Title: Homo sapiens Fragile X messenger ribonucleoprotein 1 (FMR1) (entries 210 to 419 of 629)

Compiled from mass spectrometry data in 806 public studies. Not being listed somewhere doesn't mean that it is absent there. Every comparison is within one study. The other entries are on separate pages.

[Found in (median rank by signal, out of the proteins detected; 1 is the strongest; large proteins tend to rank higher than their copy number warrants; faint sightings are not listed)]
- QBI-293 cells: no. 2500 of 7000 (1 study)
- A549-ACE2 cells: no. 2300 of 5700 (3 studies, 1500 to 2600)
- monocytes: no. 1900 of 3900 (1 study)
- SH-SY5Y cells: no. 2600 of 7500 (12 studies, middle half 1800 to 3100)
- HPAF-II cells: no. 2100 of 4900 (1 study)
- pericytes (Homo sapiens with Severe acute respiratory syndrome coronavirus 2): no. 2500 of 6500 (1 study)
- HBLAK cells: no. 1500 of 2400 (1 study)
- QH cells: no. 1800 of 3500 (1 study)
- osteosarcoma cells: no. 2600 of 7100 (1 study)
- OVSAHO cells: no. 2200 of 5000 (1 study)
- nasal epithelium ALI culture: no. 2000 of 4300 (1 study)
- BT-474 cells: no. 2600 of 7300 (2 studies, 2000 to 3300)
- LM2 cells: no. 2600 of 7400 (1 study)
- colon organoids: no. 2700 of 7500 (1 study)
- NIH:OVCAR-3 cells: no. 2200 of 4900 (1 study)
- AC16 cells: no. 2500 of 6500 (2 studies, 2200 to 2800)
- U251 cells: no. 2300 of 5400 (3 studies, 660 to 2800)
- T-REx-293 cells: no. 2600 of 7100 (2 studies, 2500 to 2700)
- CHME3 cells: no. 1900 of 3800 (1 study)
- MM.1S cells: no. 2300 of 5600 (8 studies, middle half 1800 to 2800)
- mesenchymal stem cells: no. 2600 of 6900 (2 studies, 2500 to 2700)
- glioblastoma stem cells: no. 1700 of 2900 (2 studies, 1400 to 2000)
- RCC4 cells: no. 2500 of 6300 (1 study)
- pericytes (Homo sapiens with Human immunodeficiency virus 1 with Severe acute respiratory syndrome coronavirus 2): no. 2500 of 6500 (1 study)
- KURAMOCHI cells: no. 2200 of 5100 (1 study)
- AC16 cells (Homo sapiens with Severe acute respiratory syndrome coronavirus 2): no. 2100 of 4400 (1 study)
- HepG2 cells: no. 2600 of 7000 (16 studies, middle half 2100 to 3400)
- IMR-32 cells: no. 1800 of 3200 (1 study)
- LUHMES cells: no. 2200 of 4700 (2 studies, 1700 to 2700)
- HCT116 cells: no. 2500 of 6500 (20 studies, middle half 2000 to 3000)
- JJN-3 cells: no. 2900 of 8400 (1 study)
- A549 cells (Homo sapiens with Severe acute respiratory syndrome coronavirus 2): no. 2100 of 4500 (3 studies, 1400 to 2300)
- N/TERT-1 keratinocytes: no. 2600 of 6900 (1 study)
- HPAC cells: no. 2500 of 6100 (1 study)
- Caco-2 cells (Homo sapiens with Severe acute respiratory syndrome coronavirus 2): no. 2200 of 5100 (4 studies, 1400 to 3000)
- trophectoderm-like cells: no. 2900 of 8600 (1 study)
- UM-UC-3 cells: no. 2000 of 4100 (2 studies, 2000 to 2100)
- iPSC-derived midbrain dopaminergic neurons: no. 2600 of 6800 (2 studies, 1300 to 3900)
- urothelial tumoroids: no. 2000 of 3800 (1 study)
- OE33 cells: no. 2200 of 4600 (2 studies, 1200 to 3100)
- H460 cells: no. 2600 of 6500 (1 study)
- breast cell lines: no. 1500 of 2300 (1 study)
- fibroblasts (Homo sapiens with Murine respirovirus): no. 2700 of 7300 (1 study)
- fibroblasts: no. 2700 of 7300 (3 studies, 2600 to 3100)
- high-grade glioma: no. 1600 of 2300 (1 study)
- bronchoalveolar lavage fluid: no. 2200 of 4600 (1 study)
- esophageal epithelium: no. 1600 of 2500 (1 study)
- hESC-derived organoids: no. 2700 of 7200 (1 study)
- SK-HEP-1 cells: no. 2000 of 3600 (1 study)
- SCC61 cells: no. 1900 of 3300 (1 study)
- dermal fibroblasts: no. 2500 of 5900 (5 studies, 1900 to 5800)
- bronchial epithelial cells (Homo sapiens with Severe acute respiratory syndrome coronavirus 2): no. 2400 of 5400 (1 study)
- osteoblasts: no. 2700 of 7100 (1 study)
- CaOV3 cells: no. 2300 of 5000 (1 study)
- PeTa cells: no. 2000 of 3700 (1 study)
- synovial membrane: no. 2700 of 7000 (1 study)
- WM239A cells: no. 2800 of 7200 (1 study)
- iPSC-derived midbrain progenitor cells: no. 2700 of 6700 (1 study)
- SK-N-BE(2) cells (Homo sapiens with Human alphaherpesvirus 3): no. 2400 of 5600 (1 study)
- lung tumor: no. 2700 of 6600 (3 studies, 2600 to 3100)
- pancreatic tumor: no. 3000 of 8200 (2 studies, 2400 to 3600)
- KM12L4a cells: no. 2500 of 5600 (1 study)
- bronchial epithelial cells (Homo sapiens with Severe acute respiratory syndrome-related coronavirus): no. 2400 of 5400 (1 study)
- RD cells (Homo sapiens with Enterovirus A71): no. 1700 of 2600 (1 study)
- H1792 cells: no. 1800 of 2900 (1 study)
- LN-18 cells: no. 1600 of 2300 (1 study)
- fibroblasts (Homo sapiens with human cytomegalovirus): no. 2700 of 6600 (1 study)
- patient-derived tumoroids: no. 2700 of 6600 (1 study)
- GAMG cells: no. 2800 of 7000 (2 studies, 2200 to 3300)
- Caco-2 cells: no. 2400 of 5200 (3 studies, 2300 to 2600)
- B cells: no. 2300 of 4900 (2 studies, 1900 to 2800)
- NB1 cells: no. 3000 of 8300 (2 studies, 2500 to 3600)
- HGEK-16 gingival keratinocytes (Homo sapiens with Aggregatibacter actinomycetemcomitans): no. 1900 of 3300 (1 study)
- urothelial tumor cells: no. 2100 of 3700 (1 study)
- SW620 cells: no. 2800 of 6800 (3 studies, 2200 to 4200)
- BxPC-3 cells: no. 2000 of 3400 (2 studies)
- A549-hACE2 cells (Homo sapiens with Severe acute respiratory syndrome coronavirus 2): no. 2800 of 6700 (1 study)
- kidney organoids: no. 2100 of 3800 (2 studies, 2000 to 2200)
- bladder cancer cell lines: no. 2400 of 4900 (1 study)
- KM12 cells: no. 2200 of 4300 (1 study)
- HSC-6 cells: no. 1900 of 3200 (1 study)
- NCI-H1650 cells: no. 2000 of 3300 (1 study)
- Ramos cells: no. 2500 of 5500 (4 studies, 1100 to 2900)
- HepAD38 cells: no. 2300 of 4400 (1 study)
- PNT1A cells: no. 2500 of 5300 (1 study)
- MCF10A cells: no. 2900 of 7200 (5 studies, 2100 to 3200)
- prefrontal cortex: no. 3100 of 8500 (1 study)
- embryonic stem cells: no. 2900 of 7200 (5 studies, 2100 to 4700)
- A549-hACE2 cells: no. 2800 of 6700 (1 study)
- neuroblastoma cells: no. 2100 of 3800 (1 study)
- OVCAR-8 cells: no. 2700 of 6300 (2 studies)
- liver spheroids: no. 2600 of 5900 (1 study)
- bone marrow plasma cells: no. 2600 of 5900 (1 study)
- RH36 cells: no. 2200 of 4300 (1 study)
- A375 cells: no. 2700 of 6100 (11 studies, middle half 2400 to 2800)
- CD8+ CAR-T cells: no. 2800 of 6400 (1 study)
- limbal epithelial stem cells: no. 2200 of 4100 (1 study)
- HFF-1 cells (Homo sapiens with Human betaherpesvirus 5): no. 2500 of 5100 (1 study)
- granulosa cells: no. 2500 of 5200 (2 studies, 2100 to 2900)
- stem cell-derived islets: no. 2400 of 4700 (1 study)
- hCMEC/D3 cells: no. 2600 of 5500 (2 studies, 970 to 4200)
- HMy2.C1R cells: no. 3100 of 7700 (1 study)
- breast tumor: no. 2400 of 4700 (4 studies, 1400 to 2900)
- T cells: no. 2500 of 5300 (2 studies, 2100 to 2900)
- honeycomb cyst airway: no. 2100 of 3500 (1 study)
- Huh7 cells (Homo sapiens with SARS coronavirus): no. 2800 of 6500 (1 study)
- Huh7 cells: no. 3000 of 7500 (8 studies, middle half 2700 to 3400)
- VL-17A cells: no. 2800 of 6100 (1 study)
- kidney tubular epithelial cells: no. 3400 of 9200 (1 study)
- IGROV1 cells: no. 2500 of 5200 (1 study)
- Expi293F cells: no. 2100 of 3400 (1 study)
- intestinal epithelial cell monolayers: no. 2600 of 5500 (1 study)
- cultured breast cell line: no. 3000 of 6900 (1 study)
- colorectal cancer organoids: no. 2800 of 6200 (3 studies, 1600 to 3200)
- iPSC-derived podocytes: no. 2100 of 3400 (1 study)
- BT40 cells: no. 2400 of 4600 (1 study)
- kidney tubulointerstitium: no. 2900 of 6800 (1 study)
- hTERT RPE-1 cells: no. 3000 of 7100 (3 studies, 2000 to 3100)
- myoblasts: no. 2100 of 3400 (1 study)
- neutrophils: no. 2200 of 3900 (2 studies, 1500 to 3000)
- RPMI-8226 cells: no. 2800 of 6200 (2 studies, 1500 to 4200)
- A549 cells (Homo sapiens with Influenza A virus): no. 3000 of 7100 (4 studies, 2100 to 3600)
- Caki-1 cells: no. 1900 of 2800 (2 studies, 1500 to 2300)
- prostate cancer cells: no. 3300 of 8400 (2 studies, 2800 to 3800)
- OMM2.5 cells: no. 2100 of 3400 (1 study)
- HFFF-TERT fibroblasts (Homo sapiens with Human betaherpesvirus 5): no. 3000 of 7000 (2 studies, 2300 to 3800)
- hepatocytes: no. 2600 of 5200 (2 studies, 1800 to 3400)
- NCI-H292 cells: no. 2800 of 6000 (1 study)
- T47D cells: no. 2800 of 5800 (2 studies, 2700 to 2800)
- right atrium: no. 2600 of 5200 (1 study)
- PC-3 cells: no. 3000 of 6900 (7 studies, 720 to 3600)
- aortic smooth muscle cells: no. 2600 of 5300 (1 study)
- H4 cells: no. 2600 of 5100 (1 study)
- SK-N-BE(2) cells: no. 3000 of 6600 (2 studies, 2300 to 3600)
- stem cell-derived cardiomyocyte aggregates: no. 2300 of 4000 (1 study)
- colorectal adenoma: no. 2600 of 5200 (2 studies, 2300 to 3000)
- esophagus: no. 2800 of 5900 (2 studies, 2100 to 3500)
- myoblasts (Homo sapiens with Zika virus): no. 2100 of 3300 (1 study)
- THP-1 macrophages: no. 2700 of 5200 (6 studies, 75 to 3200)
- KM12C cells: no. 3000 of 6800 (1 study)
- SK-MEL-2 cells: no. 3000 of 6600 (1 study)
- coronary artery smooth muscle cells: no. 2300 of 4000 (1 study)
- intermediate monocytes: no. 2400 of 4100 (1 study)
- peripheral blood mononuclear cells: no. 2900 of 6100 (4 studies, 2800 to 2900)
- SW480 and SW620 cells: no. 2200 of 3700 (1 study)
- KGN cells: no. 2500 of 4600 (2 studies, 2300 to 2700)
- bile duct: no. 2500 of 4600 (1 study)
- THP-1 cells (Homo sapiens with Semliki Forest virus): no. 2600 of 4900 (1 study)
- iPSC-derived dopaminergic neurons: no. 3500 of 8800 (1 study)
- HGEK-16 gingival keratinocytes: no. 2100 of 3100 (1 study)
- glioblastoma primary cells: no. 2100 of 3200 (1 study)
- MIA PaCa-2 cells: no. 2800 of 5700 (8 studies, middle half 2400 to 3000)
- 22Rv1 cells: no. 2700 of 5200 (3 studies, 2000 to 3500)
- colon goblet cells: no. 3100 of 6800 (1 study)
- bone marrow mesenchymal stromal cells: no. 2900 of 5800 (1 study)
- EA.hy926 cells: no. 3300 of 7900 (2 studies, 2800 to 3900)
- H226 cells: no. 2100 of 3100 (1 study)
- enteroids: no. 3000 of 6300 (1 study)
- CD4+CCR6+ T cells: no. 2700 of 5000 (1 study)
- keratinocytes: no. 2500 of 4300 (3 studies, 680 to 3100)
- white matter: no. 3200 of 6900 (1 study)
- MOLT-4 cells: no. 2900 of 5600 (2 studies, 2500 to 3300)
- blood neutrophils: no. 2700 of 5000 (1 study)
- pancreatic islets: no. 2900 of 5800 (2 studies, 2200 to 3700)
- cardiac organoids: no. 2800 of 5200 (2 studies, 2300 to 3200)
- liver: no. 2600 of 4700 (10 studies, middle half 2000 to 3100)
- iPSC-derived astrocytes (Homo sapiens with JC polyomavirus): no. 3400 of 7600 (1 study)
- CD34+ hematopoietic stem/progenitor cells: no. 3200 of 7000 (1 study)
- iPS cells: no. 3300 of 7100 (2 studies, 2500 to 4100)
- U2OS cells: no. 3300 of 7000 (10 studies, middle half 3000 to 4100)
- bronchial epithelial cells: no. 2600 of 4600 (2 studies, 2600 to 2700)
- liver metastasis: no. 3300 of 7000 (1 study)
- RD cells: no. 3400 of 7700 (2 studies, 2900 to 3900)
- articular chondrocytes: no. 3300 of 7200 (1 study)
- mobilized peripheral blood CD34+ cells: no. 3600 of 8300 (1 study)
- MO3.13 cells: no. 2200 of 3100 (1 study)
- IMR-90 cells: no. 3400 of 7500 (1 study)
- Capan-2 cells: no. 2700 of 4900 (1 study)
- SCC13 cells: no. 2600 of 4400 (1 study)
- giant cell tumor of bone cells: no. 3300 of 7000 (1 study)
- hippocampus: no. 2500 of 4100 (1 study)
- induced regulatory T cells: no. 2300 of 3500 (1 study)
- HL-60 cells: no. 3000 of 5900 (1 study)
- myotubes: no. 2800 of 4800 (1 study)
- HGEK-16 gingival keratinocytes (Homo sapiens with Aggregatibacter aphrophilus): no. 2300 of 3300 (1 study)
- 143B cells: no. 2700 of 4500 (1 study)
- HCT-15 cells: no. 3100 of 5900 (2 studies, 2300 to 3800)
- brain microvascular endothelial cells: no. 3200 of 6300 (2 studies, 1700 to 4600)
- 451Lu cells: no. 2500 of 4000 (1 study)
- brain endothelial cells: no. 3700 of 8500 (1 study)
- BE(2)-C cells: no. 3400 of 7400 (1 study)
- DLD-1 cells: no. 2700 of 4600 (7 studies, 2300 to 3700)
- aortic endothelial cells: no. 3200 of 6100 (2 studies, 2500 to 3800)
- LNCaP cells: no. 3200 of 6400 (4 studies, 2000 to 4700)
- RC-K8 cells: no. 3600 of 7800 (1 study)
- umbilical vein endothelial cells: no. 3100 of 5900 (3 studies, 3100 to 3800)
- low-grade serous ovarian cancer cells: no. 2400 of 3400 (1 study)
- RPE1 cells: no. 2900 of 5100 (2 studies, 2800 to 3000)
- EBC-1 cells: no. 3400 of 7100 (1 study)
- A2780 cells: no. 3500 of 7300 (3 studies, 2300 to 3600)
- kidney endothelial cells: no. 3800 of 8500 (1 study)
- gingival fibroblasts (Homo sapiens with Human alphaherpesvirus 1): no. 2900 of 5200 (1 study)
- SW1463 cells: no. 3800 of 8600 (1 study)
- endothelial cells: no. 2700 of 4300 (1 study)
- peripheral blood AML blasts: no. 3100 of 5500 (1 study)
- SK-MEL-239 cells: no. 2800 of 4700 (1 study)
- NCI-H2030 cells: no. 3700 of 7900 (1 study)
- prostate cancer organoids: no. 3500 of 7100 (1 study)
- NT2-D1 cells: no. 2900 of 5000 (1 study)
- iPSC-derived astrocytes: no. 3400 of 6800 (4 studies, 2700 to 3800)